## Staphylococcus aureus Valine--tRNA ligase (valS)

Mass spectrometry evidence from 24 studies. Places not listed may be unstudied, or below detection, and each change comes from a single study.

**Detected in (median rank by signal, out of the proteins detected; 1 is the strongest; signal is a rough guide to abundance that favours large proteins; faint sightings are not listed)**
  cultured cells; #180 of 1300 (22 studies, middle half 140 to 310)

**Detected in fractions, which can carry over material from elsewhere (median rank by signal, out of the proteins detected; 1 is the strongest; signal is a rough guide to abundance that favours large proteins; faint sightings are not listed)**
  cultured cells, insoluble fraction; #11 of 600 (1 study)
  cultured cells, culture medium; #230 of 1000 (2 studies, 160 to 300)

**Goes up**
  Staphylococcus aureus Newman cells recovered from titanium discs after 24 h | nanopillar surface NW-850-5 vs smooth titanium control surface | 1.5-fold (n=3)
  Staphylococcus aureus USA300 JE2 strains grown in Mueller-Hinton broth | monensin-resistant mutant 4 vs susceptible parent strain | 1.3-fold (n=2)

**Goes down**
  Staphylococcus aureus JE2 (MRSA) cultures grown on agar | growth in milk vs growth on BHI | 6.3-fold (n=5)
  Staphylococcus aureus JE2 (MRSA) cultures grown on agar | growth in milk vs growth on bovine serum | 4.1-fold (n=5)